**Plasma fatty acids, bile acids and oxylipins in Down syndrome compared with euploid controls**

EDTA plasma from people with trisomy 21 (Down syndrome) was compared with plasma from euploid controls in a large cohort study. Lipophilic metabolites, including free fatty acids, bile acids and oxylipins, were measured by reversed-phase LC-MS in negative ion mode. Trisomy 21 is associated with chronic immune dysregulation and inflammation.

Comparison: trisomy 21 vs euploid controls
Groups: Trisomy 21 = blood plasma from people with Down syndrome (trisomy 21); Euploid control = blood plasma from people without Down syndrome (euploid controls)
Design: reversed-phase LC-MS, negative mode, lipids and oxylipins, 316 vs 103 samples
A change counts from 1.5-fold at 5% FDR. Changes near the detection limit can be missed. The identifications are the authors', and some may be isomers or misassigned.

Of 37 compounds compared, 6 were higher and none lower in “Trisomy 21” than in “Euploid control”.

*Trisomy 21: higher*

| Name | Factor | Same direction in |
| --- | --- | --- |
| Eicosapentaenoic acid | 1.9× | 260/316 |
| 5-HETE | 1.9× | 286/310 |
| Taurolithocholic acid | 1.8× | 300/316 |
| Stearidonic acid | 1.6× | 223/316 |
| Deoxycholic acid | 1.6× | 228/311 |
| Docosahexaenoic acid | 1.5× | 223/316 |

The higher signals centre on omega-3 fatty acids (eicosapentaenoic, docosahexaenoic and stearidonic acid) and on the secondary bile acids deoxycholic and taurolithocholic acid, which derive from bacterial metabolism in the gut. Diet, fish-oil supplements and gut microbiota can all influence these compounds.